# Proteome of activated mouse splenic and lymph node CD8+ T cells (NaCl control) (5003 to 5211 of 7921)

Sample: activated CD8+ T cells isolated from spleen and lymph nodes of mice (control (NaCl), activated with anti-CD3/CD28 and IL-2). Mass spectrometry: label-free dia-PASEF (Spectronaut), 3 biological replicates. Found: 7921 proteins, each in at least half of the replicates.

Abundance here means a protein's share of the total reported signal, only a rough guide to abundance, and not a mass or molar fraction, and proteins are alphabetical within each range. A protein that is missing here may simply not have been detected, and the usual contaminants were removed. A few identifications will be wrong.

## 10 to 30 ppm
Lysophosphatidylserine lipase ABHD12 (Abhd12); Activator of basal transcription 1 (Abt1); Ankyrin repeat and BTB/POZ domain-containing protein 2 (Abtb2); Long-chain-fatty-acid--CoA ligase 1 (Acsl1); 1-acyl-sn-glycerol-3-phosphate acyltransferase delta (Agpat4); A-kinase anchor protein 10, mitochondrial (Akap10); Anaphase-promoting complex subunit 10 (Anapc10); Ankyrin repeat domain-containing protein 39 (Ankrd39); Rho GTPase-activating protein 11A (Arhgap11a); ARL14 effector protein (Arl14ep); Activating signal cointegrator 1 complex subunit 1 (Ascc1); ATR-interacting protein (Atrip); Baculoviral IAP repeat-containing protein 2 (Birc2).
Biogenesis of lysosome-related organelles complex 1 subunit 1 (Bloc1s1); Breast cancer type 1 susceptibility protein homolog (Brca1); Breast cancer metastasis-suppressor 1 homolog (Brms1); Mitotic checkpoint serine/threonine-protein kinase BUB1 (Bub1); Cullin-associated NEDD8-dissociated protein 2 (Cand2); Probable cysteine--tRNA ligase, mitochondrial (Cars2); Programmed cell death 1 ligand 1 (Cd274); CD83 antigen (Cd83); SLAM family member 5 (Cd84); CD9 antigen (Cd9); T-cell surface protein tactile (Cd96); Cell division cycle-associated protein 3 (Cdca3); Centrosomal protein of 41 kDa (Cep41).
E3 ubiquitin-protein ligase CHFR (Chfr); Chloride channel CLIC-like protein 1 (Clcc1); Chloride channel protein (Clcn3); C-type lectin domain family 2 member D (Clec2d); Cap-specific mRNA (nucleoside-2'-O-)-methyltransferase 2 (Cmtr2); Conserved oligomeric Golgi complex subunit 7 (Cog7); NADPH-dependent 3-demethoxyubiquinone 3-hydroxylase, mitochondrial (Coq7); Procathepsin L (Ctsl); Dephospho-CoA kinase domain-containing protein (Dcakd); Dynactin subunit 6 (Dctn6); L-xylulose reductase (Dcxr); DDRGK domain-containing protein 1 (Ddrgk1); DENN domain-containing protein 4B (Dennd4b).
Diacylglycerol kinase delta (Dgkd); DnaJ homolog subfamily B member 4 (Dnajb4); Dedicator of cytokinesis protein 5 (Dock5); Histone-lysine N-methyltransferase, H3 lysine-79 specific (Dot1l); Ribonuclease 3 (Drosha); Dual specificity protein phosphatase (Dusp5); Dual-specificity kinase (Dyrk1a); Endoplasmic reticulum membrane protein complex subunit 7 (Emc7); BRCA2-interacting transcriptional repressor EMSY (Emsy); EPM2A-interacting protein 1 (Epm2aip1); Endoplasmic reticulum metallopeptidase 1 (Ermp1); Exocyst complex component 6B (Exoc6b); Protein FAM210A (Fam210a).
Protein FAM221A (Fam221a); Family with sequence similarity 98, member C (Fam98c); Probable fibrosin-1 (Fbrs); FYVE, RhoGEF and PH domain-containing protein 3 (Fgd3); 1,4-alpha-glucan-branching enzyme (Gbe1); Glutaryl-CoA dehydrogenase, mitochondrial (Gcdh); Glycerophosphodiester phosphodiesterase 1 (Gde1); Gamma-glutamyl hydrolase (Ggh); Geranylgeranyl pyrophosphate synthase (Ggps1); GTPase IMAP family member 6 (Gimap6); N-acetylglucosamine-1-phosphotransferase subunit gamma (Gnptg); Vesicle transport protein GOT1B (Golt1b); Golgi-associated PDZ and coiled-coil motif-containing protein (Gopc).
Golgi SNAP receptor complex member 1 (Gosr1); G-protein coupled receptor 171 (Gpr171); HCLS1-associated protein X-1 (Hax1); Histone deacetylase 4 (Hdac4); Protein HID1 (Hid1); HMG box domain-containing 3 (Hmgxb3); BLOC-2 complex member HPS5 (Hps5); 3-keto-steroid reductase/17-beta-hydroxysteroid dehydrogenase 7 (Hsd17b7); Heat shock 70 kDa protein 13 (Hspa13); Little elongation complex subunit 1 (Ice1); Probable gluconokinase (Idnk); Interleukin-1 receptor-associated kinase-like 2 (Irak2); Ubiquitin-like protein ISG15 (Isg15).
Protein Jade-3 (Jade3); JmjC domain-containing protein 8 (Jmjd8); Kelch repeat and BTB domain-containing protein 4 (Kbtbd4); Lysine-specific histone demethylase 1B (Kdm1b); Lysine-specific demethylase 4C (Kdm4c); Kinesin-like protein KIF1B (Kif1b); Kinesin-like protein KIF3B (Kif3b); Kelch-like protein 6 (Klhl6); [Histone H3]-lysine(4) N-methyltransferase (Kmt2d); Keratin, type I cytoskeletal 18 (Krt18); L-2-hydroxyglutarate dehydrogenase, mitochondrial (L2hgdh); Phosphatidate phosphatase LPIN1 (Lpin1); Transcription factor MafG (Mafg).
Amine oxidase [flavin-containing] A (Maoa); Mitogen-activated protein kinase kinase kinase 1 (Map3k1); Microtubule-associated serine/threonine-protein kinase 3 (Mast3); MAU2 chromatid cohesion factor homolog (Mau2); Microspherule protein 1 (Mcrs1); Mitochondrial calcium uniporter regulator 1 (Mcur1); Mediator of RNA polymerase II transcription subunit 27 (Med27); Mediator of RNA polymerase II transcription subunit 7 (Med7); Protein MIS12 homolog (Mis12); Molybdopterin synthase catalytic subunit (Mocs2); Small ribosomal subunit protein bS16m (Mrps16); Methylsterol monooxygenase 1 (Msmo1); Phosphatidylinositol-3,5-bisphosphate 3-phosphatase MTMR14 (Mtmr14).
Phosphatidylinositol-3,5-bisphosphate 3-phosphatase MTMR3 (Mtmr3); NADH-ubiquinone oxidoreductase chain 1 (Mtnd1); Methionine synthase reductase (Mtrr); Asparaginyl-tRNA synthetase (Nars2); Neuronal calcium sensor 1 (Ncs1); Nucleoporin NDC1 (Ndc1); Adaptin ear-binding coat-associated protein 1 (Necap1); Nocturnin (Noct); NOP protein chaperone 1 (Nopchap1); Nuclear receptor-binding factor 2 (Nrbf2); Nuclear exosome regulator NRDE2 (Nrde2); Protein FAN (Nsmaf); U8 snoRNA-decapping enzyme (Nudt16).
Mitochondrial coenzyme A diphosphatase NUDT8 (Nudt8); Mitochondrial inner membrane protein OXA1L (Oxa1l); Protein-arginine deiminase type-2 (Padi2); Paralemmin-3 (Palm3); PAN2-PAN3 deadenylation complex subunit Pan3 (Pan3); Protein mono-ADP-ribosyltransferase PARP10 (Parp10); PAS domain-containing serine/threonine-protein kinase (Pask); Polycomb group RING finger protein 1 (Pcgf1); PDZ and LIM domain protein 7 (Pdlim7); All trans-polyprenyl-diphosphate synthase PDSS2 (Pdss2); Period circadian protein homolog 1 (Per1); Peroxisomal biogenesis factor 3 (Pex3); Pyroglutamyl-peptidase 1 (Pgpep1).
PH domain leucine-rich repeat-containing protein phosphatase 1 (Phlpp1); Phosphatidylinositol 4-kinase type 2-alpha (Pi4k2a); Progesterone immunomodulatory-binding factor 1 (Pibf1); GPI-anchor transamidase component PIGT (Pigt); Serine/threonine-protein kinase pim-1 (Pim1); Centrosomal protein POC5 (Poc5); Protection of telomeres protein 1 (Pot1); Protein phosphatase 1D (Ppm1d); Peroxisome proliferator-activated receptor gamma coactivator-related protein 1 (Pprc1); Perforin-1 (Prf1); Homologous-pairing protein 2 homolog (Psmc3ip); N-acetyltaurine hydrolase (Pter); GLOBIN domain-containing protein (Q91VB8).
R3H and coiled-coil domain-containing protein 1 (R3hcc1); Ras-related protein Rab-43 (Rab43); Ras-specific guanine nucleotide-releasing factor RalGPS2 (Ralgps2); Ras association (RalGDS/AF-6) and pleckstrin homology domains 1 (Raph1); RB1-inducible coiled-coil protein 1 (Rb1cc1); Rabenosyn-5 (Rbsn); Roquin-1 (Rc3h1); Receptor expression-enhancing protein 2 (Reep2); E3 ubiquitin-protein ligase RNF123 (Rnf123); E3 ubiquitin-protein ligase RNF181 (Rnf181); E3 ubiquitin-protein ligase RNF34 (Rnf34); Retinitis pigmentosa 9 protein homolog (rp9); Rotatin (Rttn).
Secretory carrier-associated membrane protein 2 (Scamp2); Succinate dehydrogenase assembly factor 1, mitochondrial (Sdhaf1); Signal peptidase complex catalytic subunit SEC11C (Sec11c); Translocation protein SEC62 (Sec62); Thioredoxin reductase-like selenoprotein T (Selenot); Sentrin-specific protease 7 (Senp7); Sodium/hydrogen exchanger 9B2 (Slc9b2); Sarcolemmal membrane-associated protein (Slmap); Sphingomyelin phosphodiesterase 4 (Smpd4); Single-stranded DNA-binding protein 2 (Ssbp2); Syntaxin-5 (Stx5); Synaptonemal complex central element protein 2 (Syce2); TATA box-binding protein-associated factor RNA polymerase I subunit A (Taf1a).
Transcription initiation factor TFIID subunit 2 (Taf2); TatD DNase domain-containing 2 (Tatdn2); TBC1 domain family, member 22B (Tbc1d22b); TBC1 domain family member 25 (Tbc1d25); Poly(A) RNA polymerase GLD2 (Tent2); Transcription factor E3 (Tfe3); Tumor necrosis factor receptor superfamily member 10B (Tnfrsf10b); Torsin-3A (Tor3a); Thiamine pyrophosphokinase 1 (Tpk1); T-cell receptor alpha chain constant (Trac); TRAF-type zinc finger domain-containing protein 1 (Trafd1); Trafficking protein particle complex subunit 11 (Trappc11); TSC22 domain family protein 2 (Tsc22d2).
tRNA-splicing endonuclease subunit Sen2 (Tsen2); Ubiquitin-associated protein 1 (Ubap1); Ubiquitin-conjugating enzyme E2 W (Ube2w); E3 ubiquitin-protein ligase UBR3 (Ubr3); Ubiquitin-conjugating enzyme E2 variant 3 (Uevld); Ubiquitin-related modifier 1 (Urm1); Uroporphyrinogen-III synthase (Uros); Upstream stimulatory factor 2 (Usf2); Ubiquitin carboxyl-terminal hydrolase 1 (Usp1); Undifferentiated embryonic cell transcription factor 1 (Utf1); Vesicle-associated membrane protein 2 (Vamp2); Vacuolar protein sorting-associated protein 37C (Vps37c); Vacuolar protein sorting-associated protein 54 (Vps54).
WD repeat-containing protein 11 (Wdr11); WD repeat-containing protein 41 (Wdr41); WD repeat domain phosphoinositide-interacting protein 3 (Wdr45b); Xanthine dehydrogenase/oxidase (Xdh); E3 ubiquitin-protein ligase XIAP (Xiap); 3'-5' RNA helicase YTHDC2 (Ythdc2); Zinc finger and BTB domain-containing 21 (Zbtb21); Zinc finger and BTB domain-containing protein 32 (Zbtb32); rRNA N(6)-adenosine-methyltransferase ZCCHC4 (Zcchc4); Palmitoyltransferase ZDHHC5 (Zdhhc5); E3 ubiquitin-protein ligase ZFP91 (Zfp91); Zinc finger protein 24 (Znf24); Zinc finger protein 277 (Znf277).
Zinc finger protein 771 (Znf771).